**Pik3r1, Phosphatidylinositol 3-kinase regulatory subunit alpha in Mus musculus**

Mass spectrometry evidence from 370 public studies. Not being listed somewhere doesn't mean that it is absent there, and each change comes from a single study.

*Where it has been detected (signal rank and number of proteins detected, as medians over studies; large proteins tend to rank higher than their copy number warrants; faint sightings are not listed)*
- late 2-cell embryo | #550 of 5200 (2 studies, 350 to 740)
- MII oocytes | #480 of 3800 (4 studies, 370 to 890)
- induced regulatory T cells | #490 of 3800 (1 study)
- late 1-cell embryo | #600 of 5200 (2 studies, 370 to 830)
- naive CD4+ T cells | #540 of 3500 (4 studies, 330 to 1400)
- oocytes | #530 of 2800 (6 studies, 310 to 2600)
- germinal vesicle oocytes | #740 of 3800 (2 studies, 710 to 780)
- cortical astrocytes | #1000 of 6500 (1 study)
- N9 microglia | #1000 of 6300 (1 study)
- natural killer cells | #900 of 4600 (2 studies, 730 to 1100)
- 4-cell embryo | #560 of 1700 (4 studies, 360 to 720)
- bone marrow-derived macrophages (Mus musculus with Mycobacterium avium) | #630 of 2100 (1 study)
- 8-cell embryo | #600 of 1900 (4 studies, 400 to 730)
- full-grown oocytes | #810 of 3200 (2 studies, 680 to 940)
- CD4+ T cells | #1200 of 6100 (9 studies, middle half 790 to 1300)
- naive CD8+ T cells | #1000 of 4700 (2 studies, 870 to 1200)
- 2-cell embryo | #650 of 1800 (2 studies, 550 to 750)
- blood myeloid cells | #1200 of 6000 (1 study)
- morula | #760 of 2400 (4 studies, 470 to 1000)
- mini-oocytes | #1300 of 6000 (1 study)
- blood progenitor cells | #1500 of 8300 (1 study)
- 1-cell embryo | #770 of 2000 (2 studies, 760 to 780)
- spleen T cells | #1000 of 3300 (1 study)
- T cells | #1400 of 6100 (3 studies, 1400 to 2400)
- diaphragm | #1400 of 6100 (1 study)
- AML cells | #1400 of 5600 (1 study)
- cortical cultures | #1200 of 4200 (1 study)
- bone marrow neutrophils | #1200 of 4000 (3 studies, 1200 to 2500)
- spinal cord neural stem cells | #1400 of 5400 (1 study)
- metaphase II oocytes | #770 of 1600 (1 study)
- preMegE bone marrow progenitors | #1200 of 4200 (1 study)
- NSC-34 cells | #1500 of 6300 (1 study)
- lymph node T cells | #1600 of 7000 (1 study)
- activated splenocytes | #1400 of 5000 (1 study)
- forebrain | #1700 of 7600 (1 study)
- preosteoclasts | #1500 of 5600 (1 study)
- lung neutrophils | #1300 of 4000 (2 studies, 1200 to 1500)
- femur | #1700 of 6200 (1 study)
- nucleus pulposus | #1400 of 4300 (1 study)
- Th17 cells | #1500 of 4600 (2 studies, 820 to 2100)
- glomeruli | #2100 of 9700 (1 study)
- B cells | #1700 of 6000 (3 studies, 1300 to 2300)
- oocytes and preimplantation embryos | #1100 of 2600 (1 study)
- activated CD4+ T cells | #1500 of 4600 (2 studies, 1300 to 1700)
- spleen | #1800 of 6300 (12 studies, middle half 1400 to 2200)
- activated B cells | #2000 of 7800 (2 studies, 1900 to 2100)
- spleen B cells | #1700 of 5900 (2 studies, 1600 to 1900)
- podocytes | #1900 of 7400 (1 study)
- synovial fluid cells | #1300 of 3100 (1 study)
- neuroblastoma tumor | #2100 of 8200 (2 studies, 1100 to 3100)
- reticulocytes | #1200 of 2500 (1 study)
- cytotoxic T cells | #1900 of 6600 (5 studies, 1700 to 2300)
- splenic red pulp macrophages | #1900 of 6400 (1 study)
- spinal cord macrophages | #2200 of 8400 (1 study)
- preCFU-E bone marrow progenitors | #1600 of 4400 (1 study)
- CD8+ T cells | #1900 of 6500 (13 studies, middle half 1500 to 2400)
- forearm bone | #1900 of 6400 (1 study)
- blastocyst | #1700 of 5100 (2 studies, 990 to 2400)
- pelvis | #1900 of 6100 (1 study)
- leukemia stem cells | #1900 of 6100 (2 studies, 1200 to 2600)
- cortical neurons (Mus musculus with West Nile virus) | #1700 of 4800 (1 study)
- thymus | #2200 of 7800 (3 studies, 1600 to 3100)
- macrophages | #1900 of 5500 (2 studies, 1700 to 2000)
- microglia | #1900 of 6000 (9 studies, middle half 1400 to 2300)
- epididymal white adipose tissue | #1900 of 5500 (4 studies, 1500 to 3200)
- ML-1 cells | #2100 of 7100 (1 study)
- cortical neurons | #2000 of 6000 (5 studies, 1300 to 3500)
- peritoneal mast cells | #1800 of 4700 (1 study)
- cerebral cortex | #2100 of 6600 (9 studies, middle half 1800 to 3200)
- bone marrow inflammatory monocytes | #2100 of 6700 (1 study)
- bone marrow-derived macrophages | #2100 of 6200 (8 studies, middle half 1700 to 2600)
- Th2 cells | #2200 of 7200 (2 studies, 2100 to 2400)
- bone marrow monocytes | #1700 of 4100 (1 study)
- gonadal adipose tissue | #2200 of 6400 (1 study)
- peritoneal exudate cells | #1900 of 4700 (1 study)
- cultured microglia | #2300 of 7000 (1 study)
- activated T cells | #1300 of 2300 (1 study)
- Ba/F3 cells | #2000 of 4900 (3 studies, 1900 to 2600)
- kidney glomerulus | #2600 of 8800 (1 study)
- T-cell blasts | #1800 of 4100 (1 study)
- bone marrow pro/pre-B cells | #1800 of 4200 (1 study)
- bone marrow | #2500 of 7600 (2 studies, 2000 to 3000)
- adipose tissue | #2300 of 6500 (1 study)
- thalamus | #2700 of 8800 (1 study)
- cortico-hippocampal neurons | #1900 of 4000 (1 study)
- subcutaneous white adipose tissue | #2300 of 6100 (3 studies, 1700 to 2600)
- Hoxb8-FL cells | #1500 of 2600 (1 study)
- cortical cultures (Mus musculus with Human alphaherpesvirus 1) | #1900 of 4100 (1 study)
- bone marrow-derived dendritic cells | #1700 of 3200 (1 study)
- prefrontal cortex | #2400 of 6200 (3 studies, 2000 to 2500)
- subcutaneous adipose tissue | #2400 of 6200 (2 studies, 2400 to 2500)
- lung fibroblasts | #2600 of 7100 (1 study)
- visceral adipose tissue | #2500 of 6300 (2 studies, 2200 to 2800)
- inhibitory forebrain neurons | #1900 of 3800 (1 study)
- glomerulus | #2300 of 5100 (2 studies, 2200 to 2300)
- γδT17 cells | #2500 of 6100 (1 study)
- calvaria | #2200 of 4600 (1 study)
- alveolar macrophages | #2100 of 4000 (1 study)
- Hoxb8-derived neutrophils | #2100 of 3900 (1 study)
- primary neurons | #3200 of 9200 (1 study)
- brain | #2600 of 5900 (30 studies, middle half 2100 to 3100)
- liver sinusoidal endothelial cells | #2700 of 6500 (1 study)
- hepatocytes | #2600 of 5800 (2 studies, 2400 to 2700)
- Hoxb8-derived macrophages | #2400 of 5100 (2 studies, 2000 to 2900)
- C2C12 cells | #2900 of 7200 (1 study)
- heart left ventricle | #2400 of 5000 (3 studies, 1400 to 2900)
- MutuDC cells | #2800 of 6400 (1 study)
- blood basophils | #2100 of 3700 (1 study)
- osteoclasts | #2000 of 3400 (1 study)
- lung | #2800 of 6300 (15 studies, middle half 2400 to 3400)
- striatum | #2900 of 6500 (5 studies, 1400 to 3700)
- gonadal white adipocytes | #3100 of 7600 (1 study)
- hematopoietic progenitor cells | #2900 of 6600 (1 study)
- liver | #2700 of 5700 (45 studies, middle half 2400 to 3500)
- brain endothelial cells | #2900 of 6400 (2 studies, 2400 to 3400)
- lineage-negative bone marrow cells | #2300 of 4000 (1 study)
- embryo head | #3100 of 7400 (1 study)
- colon epithelial cells | #3100 of 7300 (2 studies, 2500 to 3600)
- sublingual gland | #2300 of 3900 (1 study)
- submandibular gland | #2300 of 3900 (1 study)
- nucleus accumbens | #2700 of 5400 (1 study)
- RAW264.7 cells | #2700 of 5300 (3 studies, 2600 to 2700)
- mesangial cells | #2200 of 3500 (1 study)
- cancer-associated fibroblasts | #2800 of 5500 (1 study)
- left ventricle | #2700 of 5100 (2 studies, 1900 to 3400)
- embryonic fibroblasts | #3100 of 6900 (8 studies, middle half 2900 to 4400)
- muscle-tendon junction | #2200 of 3400 (1 study)
- quadriceps muscle | #2400 of 4200 (2 studies, 1600 to 3300)
- heart | #2600 of 4800 (9 studies, middle half 2300 to 3200)
- spinal cord stem cell cultures | #3300 of 7700 (1 study)
- marginal zone B cells | #2700 of 4900 (1 study)
- splenic marginal zone B cells | #2700 of 4900 (1 study)
- pancreas | #3300 of 7400 (2 studies, 2600 to 4000)
- immortalized bone marrow-derived macrophages | #2800 of 5100 (3 studies, 1700 to 3500)
- peritoneal macrophages | #3300 of 6800 (1 study)
- CLU177 cells | #2600 of 4100 (1 study)
- astrocytes | #3300 of 6800 (2 studies, 2500 to 4100)
- thoracic aorta | #3600 of 7900 (1 study)
- lung tumor | #3100 of 5500 (1 study)
- cultured hippocampal neurons | #2700 of 4400 (1 study)
- brown adipose tissue | #3200 of 6000 (4 studies, 1700 to 4300)
- hippocampal neurons | #3600 of 7300 (2 studies, 3100 to 4100)
- NIH-3T3 cells | #3400 of 6800 (3 studies, 3300 to 3600)
- mast cells | #3400 of 6600 (1 study)
- corpus callosum | #3000 of 5100 (2 studies, 2900 to 3100)
- paw skin | #3500 of 6900 (2 studies, 2600 to 4500)
- hippocampus | #3200 of 5800 (15 studies, middle half 2600 to 3600)
- liver endothelial cells | #2700 of 4100 (1 study)
- retina | #3400 of 6500 (4 studies, 2500 to 5100)
- dorsal root ganglion | #3500 of 6600 (2 studies, 3000 to 4000)
- IMG microglial cells | #3800 of 7700 (2 studies, 3500 to 4100)
- kidney | #3600 of 6600 (12 studies, middle half 3100 to 3900)
- cortex | #2900 of 4200 (1 study)
- cerebellum | #3600 of 6600 (3 studies, 2700 to 3800)
- B16-F10 cells | #3800 of 7400 (1 study)
- hypothalamus | #3900 of 7100 (3 studies, 3800 to 4200)
- cardiomyocytes | #3500 of 5800 (2 studies, 3300 to 3700)
- BV-2 cells | #3600 of 6200 (3 studies, 2400 to 4200)
- small intestine | #3600 of 6000 (2 studies, 3500 to 3700)
- soleus muscle | #3200 of 4800 (1 study)
- skeletal muscle | #3300 of 5200 (4 studies, 1900 to 4600)
- pancreatic cancer organoids | #3300 of 5100 (1 study)
- neocortex | #3300 of 5100 (1 study)
- midbrain | #3300 of 5100 (1 study)
- bEnd.3 cells | #3400 of 5300 (2 studies, 3100 to 3700)
- Hoxb8 progenitor cells | #3200 of 4800 (1 study)
- ovary | #3900 of 6900 (2 studies, 3800 to 4000)
- sciatic nerve | #3900 of 6700 (2 studies, 3700 to 4100)
- neural retina | #3800 of 6200 (2 studies, 3600 to 4000)
- LM3 cells | #3700 of 5800 (1 study)
- E0771 cells | #3800 of 6000 (1 study)
- stomach | #4300 of 7700 (3 studies, 3500 to 5100)
- left atrium | #3600 of 5500 (1 study)
- right atrium | #3600 of 5500 (2 studies, 3400 to 3800)
- large intestine | #4200 of 7300 (1 study)
- embryonic stem cells | #4200 of 7200 (3 studies, 1700 to 5300)
- J774A.1 cells | #3800 of 5900 (1 study)
- intestine | #4400 of 7800 (2 studies, 4300 to 4500)
- intestinal organoids | #3700 of 5300 (2 studies, 3100 to 4200)
- BMA3.1A7 cells | #3800 of 5500 (1 study)
- colon | #4800 of 8800 (3 studies, 3000 to 5400)
- B16 cells | #3800 of 5600 (1 study)
- proximal colon | #4000 of 5900 (1 study)
- distal colon | #4100 of 6000 (1 study)
- posterior presomitic mesoderm | #4700 of 7800 (1 study)
- ileum | #4200 of 6100 (1 study)
- somites | #4800 of 7800 (1 study)
- tenocytes | #4300 of 6200 (1 study)
- kidney tubules | #4400 of 6600 (1 study)
- anterior presomitic mesoderm | #4900 of 7800 (1 study)
- Hepa 1-6 cells | #5000 of 7800 (1 study)
- fibroblasts | #5400 of 7900 (1 study)

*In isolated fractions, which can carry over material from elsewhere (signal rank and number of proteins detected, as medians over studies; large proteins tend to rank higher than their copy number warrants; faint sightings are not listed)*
- bone marrow, cytoplasm | #1000 of 7300 (1 study)
- hippocampus, synaptosomes | #920 of 5000 (1 study)
- liver, post-nuclear supernatant | #1000 of 3800 (1 study)
- cerebral cortex, synaptoneurosomes | #1500 of 8600 (1 study)
- heart left ventricle, soluble fraction | #1300 of 5500 (1 study)
- bone marrow, membranes | #2200 of 8500 (1 study)

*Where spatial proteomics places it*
- cytoplasm | liver

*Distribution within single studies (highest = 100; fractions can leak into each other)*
- spleen 100, thymus 95, lung 29
- late 2-cell embryo 100, 4-cell embryo 99, late 1-cell embryo 94, 8-cell embryo 92, down to blastocyst 38
- cultured microglia 100, microglia 80, BV-2 cells 36
- spleen 100, bone marrow 85, gonadal adipose tissue 79, subcutaneous white adipose tissue 62, down to large intestine 31
- dorsal spinal cord 100, sciatic nerve 59, dorsal root ganglion 55, paw skin 39
- fractions of 4T1 cells: motile vesicles 100, large extracellular vesicles 42, small extracellular vesicles 34, 2800 g pellet 26, down to blebbisomes 24

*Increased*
- Zbed6 knockout vs wild type — C2C12 mouse myoblast cells — 1.5x
- FOXK1 overexpression vs empty vector, both activated with CD3/CD28 for 48 h — primary CD4+ T cells from mice transduced with a Foxk1 vector vs primary CD4+ T cells from mice transduced with an empty vector — 1.6x (n=4)
- day 3 vs day 0 of reprogramming, wild-type — mouse embryonic fibroblasts and early iPSC colonies during reprogramming with Yamanaka factors — 1.6x (n=3)
- Lsd1 knockout vs wild type — mouse CCE embryonic stem cells — 1.3x (n=4)
- day 4 neutrophils vs day 0 progenitors, control cells — neutrophils differentiated from mouse Hoxb8 cells for 4 days vs mouse Hoxb8 cell-derived progenitors, before differentiation — 2.4x (n=3)
- ethanol vs untreated, in wild-type cells — mouse kidney medullary (KM) cells — quantified only in WT EtOH (n=3)
- IL-4 vs untreated — cultured primary mouse mast cells — 1.8x (n=4)
- IgE and IL-4 vs untreated — cultured primary mouse mast cells — 1.6x (n=4)
- IL-4 and IL-33 vs untreated — cultured primary mouse mast cells — 2x (n=4)
- IgE, IL-4 and IL-33 vs untreated — cultured primary mouse mast cells — 1.7x (n=4)
- E15.5 vs E14 — neocortex lysate of CD-1 mice — 2.3x (n=3)
- postnatal day 5 vs day 2 — oocytes isolated from mouse ovaries — 3.7x (n=6)
- postnatal day 15 vs day 10 — oocytes isolated from mouse ovaries — 1.7x (n=6)
- CAG-TFAM overexpression vs control — skeletal muscle of C57BL/6N mice — 1.9x (n=4)
- 4 weeks vs 1 week of age — spleen of C57BL/6J mice — 1.5x (n=10)

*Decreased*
- LPS + IL-4 stimulation vs naive — primary B cells from mouse lymph nodes, activated in culture — 2.1x (n=3)
- activated vs naive — primary B cells from mouse lymph nodes — 1.8x (n=3)
- LPS and IL-4 (24 h) vs naive — CD19+ B cells sorted from lymph nodes of adult C57BL/6 mice — 1.9x (n=3)
- anti-CD40 + IL-4 (40 h) vs naive — B cells purified from lymph nodes of adult C57BL/6 mice — 2.2x (n=3)
- anti-IgM (40 h) vs naive — B cells purified from lymph nodes of adult C57BL/6 mice — 2x (n=3)
- anti-IgM + anti-CD40 (40 h) vs naive — B cells purified from lymph nodes of adult C57BL/6 mice — 2.2x (n=3)
- anti-IgM + anti-CD40 + IL-4 (40 h) vs naive — B cells purified from lymph nodes of adult C57BL/6 mice — 2.4x (n=3)
- anti-IgM + IL-4 (40 h) vs naive — B cells purified from lymph nodes of adult C57BL/6 mice — 2.6x (n=3)
- blastocyst vs full-grown oocyte — blastocysts from C57BL/6J female x PWK/PhJ male mice, cultured in vitro from 8-cell embryos vs full-grown oocytes of C57BL/6J female mice — 11x (n=2)
- CD3/CD28 activation for 24 h vs non-stimulated, empty vector — primary CD4+ T cells from mice transduced with an empty vector — 1.6x (n=4)
- CD3/CD28 activation for 48 h vs non-stimulated, empty vector — primary CD4+ T cells from mice transduced with an empty vector — 2.2x (n=4)
- CD3/CD28 stimulation for 48 h vs not stimulated, Foxk1 knockout — CD8+ T cells from wild-type mice — 3.3x (n=4)
- wild-type C. rodentium-attached cells (6 dpi) vs uninfected — EpCAM+ colonic epithelial cells sorted from distal colon of C57BL/6 mice — 1.5x (n=3)
- CRM12 C. rodentium-attached cells (6 dpi) vs uninfected — EpCAM+ colonic epithelial cells sorted from distal colon of C57BL/6 mice — 1.6x (n=3)
- 72 h of epiblast-like cell induction vs untreated — mouse embryonic stem cells (E14TG2a) differentiated towards epiblast-like cells — 1.6x (n=4)
- Pam3CSK4 priming then transfected Kdo2-lipid A vs untreated — immortalized bone-marrow-derived macrophages from mice — 1.6x (n=3)
- wild-type Citrobacter rodentium infection vs uninfected — intestinal epithelial cells isolated from the colon of mice — 1.3x (n=2)
- AML1-ETO-driven vs MLL-AF9-driven leukemia — leukemia stem cell-enriched GFP+Kit+ bone marrow cells from mice transplanted with LSK cells transduced with an oncogene — 1.9x (n=4)
- HPRT1 DsiRNA lipid nanoparticles vs no lipid nanoparticles, LDLR knockout — liver of mice — 1.9x (n=3)
- osmotic stress (sucrose 450 mosm/L, 24 h) vs control medium, both Bpgm knockdown — mouse embryonic fibroblast (MEF) cells — 2x (n=5)
- 4F mini-oocytes (day 21) vs in vivo fully grown oocytes — oocyte-like cells (mini-oocytes) induced in culture from mouse embryonic stem cells vs fully grown oocytes collected from ovaries of mice — 1.5x (n=3)
- 8F mini-oocytes (day 21) vs in vivo fully grown oocytes — oocyte-like cells (mini-oocytes) induced in culture from mouse embryonic stem cells vs fully grown oocytes collected from ovaries of mice — 1.9x (n=3)
- activated (CD11a-positive) vs control (CD11a-negative) CD4+ T cells, in wild-type mice — flow-sorted splenic CD4+ T cells from Plasmodium chabaudi-infected mice at day 6 of infection — 1.7x (n=3)
- activated (CD11a-positive) vs control (CD11a-negative) CD4+ T cells, in P2rx7 knockout mice — flow-sorted splenic CD4+ T cells from Plasmodium chabaudi-infected mice at day 6 of infection — 2.4x (n=3)

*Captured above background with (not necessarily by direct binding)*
- astrocyte TurboID pull-down vs tdTomato control pull-down, both LPS-injected — streptavidin pull-downs of biotinylated proteins from cortex of adult mice with astrocyte-specific AAV expression — 3.7x (n=3)
- PDGF-B ligand pull-down vs Tris control — streptavidin pull-downs of glycan-crosslinked ligand-receptor complexes from mouse NIH 3T3 cells — quantified only in PDGF-B (n=3)
- Avi-PLEKHS1 pull-down vs untagged control pull-down, Pten knockout — streptavidin pull-downs from prostate of mice — 10x (n=3)
- CD5 pull-down from wild-type vs Cd5-knockout thymocytes, both pervanadate-treated — anti-CD5 pull-downs from mouse thymocytes — 3.6x (n=8)
- CD5 pull-down from wild-type vs Cd5-knockout thymocytes, both pervanadate for 10 min — anti-CD5 pull-downs from mouse thymocytes — quantified only in WT 10 min (n=3)

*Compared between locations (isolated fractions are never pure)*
- MoVes vs small EVs — extracellular vesicles from mouse 4T1 breast cancer cells — 3.3x higher (n=3)
- MoVes vs large EVs — extracellular vesicles from mouse 4T1 breast cancer cells — 2.1x higher (n=3)
- brain capillary fraction vs whole brain lysate — Mus musculus — 2x lower (n=4)
- cerebellum vs frontal cortex — Mus musculus — 1.5x lower (n=8)
- dorsal spinal cord vs dorsal root ganglia — Mus musculus — 1.8x higher (n=6)
- mesangial cells vs endothelial cells — Mus musculus — 2.2x higher (n=5)
- TIS vs parental cell lysate — Mus musculus T-cell blasts — 2.3x higher (n=3)
- TIS vs parental cell lysate — Mus musculus T-cell blasts — 5.1x higher (n=3)

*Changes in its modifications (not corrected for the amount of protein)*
- Y452 phosphotyrosine (P26450): Fgfr2 lacking exon 18 vs full-length Fgfr2 — mouse NMuMG mammary epithelial cells stably expressing the indicated construct — 2.2x lower (n=3)
- Y467 phosphotyrosine (P26450): Fgfr2 lacking exon 18 vs full-length Fgfr2 — mouse NMuMG mammary epithelial cells stably expressing the indicated construct — 1.8x lower (n=3)
- Y508 phosphotyrosine (P26450): Fgfr2 lacking exon 18 vs full-length Fgfr2 — mouse NMuMG mammary epithelial cells stably expressing the indicated construct — 1.9x lower (n=3)
- Y556 phosphotyrosine (P26450): Fgfr2 lacking exon 18 vs full-length Fgfr2 — mouse NMuMG mammary epithelial cells stably expressing the indicated construct — 6.8x lower (n=3)
- Y580 phosphotyrosine (P26450): Fgfr2 lacking exon 18 vs full-length Fgfr2 — mouse NMuMG mammary epithelial cells stably expressing the indicated construct — 3.2x lower (n=3)
- Y607 phosphotyrosine (P26450): Fgfr2 lacking exon 18 vs full-length Fgfr2 — mouse NMuMG mammary epithelial cells stably expressing the indicated construct — 3x lower (n=3)
- Y657 phosphotyrosine (P26450): Fgfr2 lacking exon 18 vs full-length Fgfr2 — mouse NMuMG mammary epithelial cells stably expressing the indicated construct — 1.5x lower (n=3)